mRNA-capping enzyme (Rngtt), Mus musculus [O55236]

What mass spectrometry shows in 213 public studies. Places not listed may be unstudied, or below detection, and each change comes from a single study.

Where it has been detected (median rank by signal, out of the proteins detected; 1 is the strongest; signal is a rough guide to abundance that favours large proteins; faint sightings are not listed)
- MIN6 cells  no. 900 of 8300 (1 study)
- quadriceps muscle  no. 680 of 3100 (1 study)
- skeletal muscle fibers  no. 580 of 1800 (1 study)
- lymph node T cells  no. 1400 of 7000 (1 study)
- activated CD4+ T cells  no. 1200 of 4600 (2 studies, 1200 to 1300)
- Hepa 1-6 cells  no. 1600 of 7800 (1 study)
- spleen T cells  no. 1100 of 3300 (1 study)
- spermatocytes  no. 1800 of 7000 (1 study)
- CD8+ T cells  no. 2100 of 6700 (12 studies, middle half 1800 to 2900)
- mini-oocytes  no. 2000 of 6000 (1 study)
- activated B cells  no. 2300 of 7800 (2 studies, 1900 to 2600)
- CD4+ T cells  no. 2200 of 7100 (7 studies, 1800 to 3400)
- anterior presomitic mesoderm  no. 2300 of 7500 (1 study)
- somites  no. 2400 of 7500 (1 study)
- rectus femoris muscle  no. 1400 of 2700 (1 study)
- naive CD8+ T cells  no. 1900 of 4700 (2 studies, 1600 to 2300)
- posterior presomitic mesoderm  no. 2400 of 7400 (1 study)
- Th2 cells  no. 2400 of 7200 (2 studies, 2300 to 2500)
- podocytes  no. 2500 of 7400 (1 study)
- Th17 cells  no. 2300 of 6000 (1 study)
- B cells  no. 2300 of 6000 (3 studies, 1600 to 2400)
- naive CD4+ T cells  no. 1900 of 3800 (3 studies, 1300 to 3100)
- activated splenocytes  no. 2100 of 5000 (1 study)
- ML-1 cells  no. 2500 of 7000 (1 study)
- embryo head  no. 2600 of 7400 (1 study)
- thymus  no. 2700 of 7800 (3 studies, 2300 to 3500)
- blood basophils  no. 1800 of 3700 (1 study)
- blood progenitor cells  no. 2800 of 8300 (1 study)
- glomeruli  no. 3100 of 9700 (1 study)
- muscle stem cells  no. 2500 of 5800 (2 studies, 1900 to 3000)
- T cells  no. 2600 of 6100 (3 studies, 2000 to 3200)
- retinal progenitor cells  no. 2300 of 4700 (1 study)
- cortical neurons  no. 2700 of 7000 (2 studies, 2400 to 3100)
- spleen B cells  no. 2500 of 5900 (2 studies, 2400 to 2700)
- γδT17 cells  no. 2700 of 6100 (1 study)
- round spermatids  no. 2900 of 7000 (1 study)
- spermatogonia  no. 2700 of 5900 (2 studies, 2000 to 3400)
- induced regulatory T cells  no. 2200 of 3800 (1 study)
- Ba/F3 cells  no. 2600 of 5300 (2 studies, 1900 to 3200)
- lung tumor  no. 2400 of 4400 (1 study)
- glomerulus  no. 2900 of 6300 (1 study)
- spleen  no. 3200 of 7500 (9 studies, middle half 3000 to 3600)
- natural killer cells  no. 2500 of 4600 (1 study)
- spinal cord macrophages  no. 3400 of 8400 (1 study)
- N9 microglia  no. 3000 of 6300 (1 study)
- B16-F10 cells  no. 3200 of 7400 (1 study)
- preosteoclasts  no. 2800 of 5600 (1 study)
- marginal zone B cells  no. 2700 of 4900 (1 study)
- splenic marginal zone B cells  no. 2700 of 4900 (1 study)
- embryonic stem cells  no. 2700 of 5100 (18 studies, middle half 2600 to 3200)
- cytotoxic T cells  no. 3200 of 6600 (5 studies, 2800 to 3300)
- microglia  no. 3300 of 7000 (5 studies, 2500 to 4800)
- brown adipose tissue  no. 3100 of 6300 (2 studies, 2700 to 3500)
- E0771 cells  no. 3000 of 6000 (1 study)
- pluripotent stem cells  no. 3300 of 7000 (1 study)
- Hoxb8-derived macrophages  no. 2800 of 5100 (2 studies)
- inhibitory forebrain neurons  no. 2400 of 3800 (1 study)
- stomach  no. 3500 of 7700 (3 studies, 2900 to 5600)
- neocortex  no. 2900 of 5100 (1 study)
- cortical neurons (Mus musculus with West Nile virus)  no. 2800 of 4800 (1 study)
- LLC cells  no. 3000 of 5500 (1 study)
- cancer-associated fibroblasts  no. 3100 of 5500 (1 study)
- bone marrow pro/pre-B cells  no. 2700 of 4200 (1 study)
- head  no. 3200 of 5800 (1 study)
- primary myoblasts  no. 3200 of 6000 (1 study)
- immortalized bone marrow-derived macrophages  no. 2900 of 4800 (4 studies, 230 to 4100)
- MH22a cells  no. 3400 of 6300 (1 study)
- lung adenocarcinoma cells  no. 3200 of 5500 (1 study)
- IMG microglial cells  no. 3800 of 7700 (2 studies, 3200 to 4400)
- embryonic fibroblasts  no. 3600 of 6900 (11 studies, middle half 2700 to 4000)
- gastruloids  no. 3100 of 5000 (1 study)
- kidney medullary cells  no. 2800 of 4200 (1 study)
- large intestine  no. 3700 of 7300 (1 study)
- testis  no. 4000 of 8400 (3 studies, 3900 to 5300)
- skeletal muscle  no. 3200 of 5300 (2 studies, 1000 to 5400)
- subcutaneous adipose tissue  no. 4100 of 8700 (1 study)
- bone marrow  no. 3900 of 7600 (2 studies, 2700 to 5100)
- embryo  no. 3400 of 5700 (1 study)
- C2C12 cells  no. 3800 of 7200 (1 study)
- bone marrow inflammatory monocytes  no. 3700 of 6700 (1 study)
- striatum  no. 3800 of 7000 (2 studies, 3200 to 4300)
- B16 cells  no. 3400 of 5600 (1 study)
- pancreatic islets  no. 3900 of 7200 (2 studies)
- visceral adipose tissue  no. 4300 of 8700 (1 study)
- MutuDC cells  no. 3700 of 6400 (1 study)
- BMA3.1A7 cells  no. 3500 of 5500 (1 study)
- spinal cord stem cell cultures  no. 4100 of 7700 (1 study)
- hippocampus  no. 4100 of 7600 (2 studies, 3300 to 4900)
- colon epithelial cells  no. 4100 of 7700 (1 study)
- embryonic cerebral cortex  no. 3700 of 6200 (2 studies, 3500 to 3900)
- forebrain excitatory neurons  no. 3200 of 4700 (1 study)
- AML cells  no. 3600 of 5600 (1 study)
- intestinal epithelial cells  no. 4100 of 7300 (1 study)
- hippocampal neurons  no. 4400 of 8000 (1 study)
- midbrain  no. 3500 of 5100 (1 study)
- RAW264.7 cells  no. 3700 of 5700 (2 studies, 3500 to 3900)
- liver  no. 4300 of 7300 (15 studies, middle half 4000 to 4900)
- hematopoietic progenitor cells  no. 4100 of 6600 (1 study)
- CGR8 cells  no. 3900 of 6000 (1 study)
- small intestine  no. 3900 of 6000 (2 studies, 3500 to 4300)
- mast cells  no. 4100 of 6600 (1 study)
- NSC-34 cells  no. 4100 of 6300 (1 study)
- forebrain  no. 4500 of 7600 (1 study)
- kidney  no. 4500 of 7500 (4 studies, 3900 to 6400)
- ovary  no. 4300 of 6900 (2 studies, 3600 to 5100)
- pancreas  no. 4700 of 7900 (1 study)
- cortical astrocytes  no. 4200 of 6500 (1 study)
- colon  no. 5000 of 8800 (3 studies, 4500 to 5800)
- hepatoma cells  no. 4900 of 8600 (1 study)
- subcutaneous white adipose tissue  no. 4100 of 6100 (1 study)
- bone marrow-derived macrophages  no. 4200 of 6300 (5 studies, 1900 to 4900)
- cultured microglia  no. 4500 of 7000 (1 study)
- tenocytes  no. 4200 of 6200 (1 study)
- blood myeloid cells  no. 4200 of 6000 (1 study)
- intestine  no. 4800 of 8000 (1 study)
- BV-2 cells  no. 4800 of 8100 (1 study)
- gonadal adipose tissue  no. 4300 of 6400 (1 study)
- peritoneal macrophages  no. 4500 of 6800 (1 study)
- brain endothelial cells  no. 4700 of 7200 (1 study)
- NIH-3T3 cells  no. 4600 of 6800 (1 study)
- splenic red pulp macrophages  no. 4500 of 6400 (1 study)
- adipose tissue  no. 4500 of 6500 (1 study)
- liver sinusoidal endothelial cells  no. 4600 of 6500 (1 study)
- lung  no. 5100 of 7900 (5 studies, 3600 to 5900)
- brain  no. 5100 of 7600 (5 studies, 4100 to 5900)
- cerebral cortex  no. 5300 of 7700 (2 studies, 4600 to 5900)
- primary neurons  no. 5800 of 9200 (1 study)
- kidney glomerulus  no. 6000 of 8800 (1 study)
- thalamus  no. 6100 of 8800 (1 study)

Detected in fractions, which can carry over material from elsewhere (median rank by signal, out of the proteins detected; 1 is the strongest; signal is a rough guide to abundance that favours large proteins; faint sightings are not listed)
- embryonic stem cells, chromatin  no. 1600 of 7900 (1 study)

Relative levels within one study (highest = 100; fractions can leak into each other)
- microglia 100, cultured microglia 19, BV-2 cells 18
- bone marrow 100, spleen 94, stomach 73, large intestine 65, down to gonadal adipose tissue 48
- fractions of neural stem cells: cytosol 100, whole 89, nucleus 45

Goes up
- 8-cell embryo vs 4-cell embryo, in mouse oocytes and preimplantation embryos: 2.9-fold (n=3)
- LPS (24 h) vs untreated, in MARCKS knockout cells, in immortalized mouse macrophages with CRISPR MARCKS knockout: 1.6-fold (n=3)
- liver-specific Lonp1 knockout vs wild type, in liver of mice: 2.5-fold (n=3)
- Ndufs4 knockout vs non-targeting control, in allograft tumors of mouse melanoma cells grown in C57BL/6 mice: 1.3-fold (n=4)
- 4F mini-oocytes (day 21) vs in vivo fully grown oocytes, in oocyte-like cells (mini-oocytes) induced in culture from mouse embryonic stem cells vs fully grown oocytes collected from ovaries of mice: 8.5-fold (n=3)
- 8F mini-oocytes (day 21) vs in vivo fully grown oocytes, in oocyte-like cells (mini-oocytes) induced in culture from mouse embryonic stem cells vs fully grown oocytes collected from ovaries of mice: 8.4-fold (n=3)
- NHWD870 (4 mg/kg, 3 weeks) vs untreated, in testis of six-week-old male C57 mice: 1.3-fold (n=3)

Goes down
- Compound 27 Elovl1 inhibitor (5 days) vs vehicle, in cytoplasmic fraction of bone marrow cells from INR leukemic mice co-cultured with bone marrow endothelial cells: 1.5-fold (n=3)
- CD3/CD28 stimulation for 48 h vs not stimulated, Foxk1 knockout, in CD8+ T cells from wild-type mice: 1.7-fold (n=4)
- wild-type C. rodentium-attached cells (6 dpi) vs uninfected, in EpCAM+ colonic epithelial cells sorted from distal colon of C57BL/6 mice: 1.3-fold (n=3)
- day 3 vs day 0 of reprogramming, CYLD-deficient, in mouse embryonic fibroblasts and early iPSC colonies during reprogramming with Yamanaka factors: 1.8-fold (n=3)
- 6-AN/Cys@ZIF-8 (24 h) vs untreated, in mouse Hepa1-6 hepatoma cells: 1.8-fold (n=4)
- extracellular Kdo2-lipid A (1 ng/mL, 24 h) vs untreated, in immortalized bone-marrow-derived macrophages from mice: 2-fold (n=3)
- transfected Kdo2-lipid A (1 ng/mL, 24 h) vs untreated, in immortalized bone-marrow-derived macrophages from mice: 1.7-fold (n=3)
- Pam3CSK4 priming then transfected Kdo2-lipid A vs untreated, in immortalized bone-marrow-derived macrophages from mice: 2.4-fold (n=3)
- Pam3CSK4 priming then transfected lipid IVa vs untreated, in immortalized bone-marrow-derived macrophages from mice: 2.3-fold (n=3)
- IL-4 and IL-33 vs untreated, in cultured primary mouse mast cells: 1.8-fold (n=4)
- IgE, IL-4 and IL-33 vs untreated, in cultured primary mouse mast cells: 1.8-fold (n=4)
- postnatal day 5 vs day 2, in oocytes isolated from mouse ovaries: 1.8-fold (n=6)

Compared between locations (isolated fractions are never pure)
- nucleus vs whole cell input, in mouse neural stem cells: 1.9-fold lower (n=4)
- nucleus vs cytosol, in mouse neural stem cells: 2.2-fold lower (n=4)
- pDC vs cDC2, in Mus musculus: 1.6-fold lower (n=4)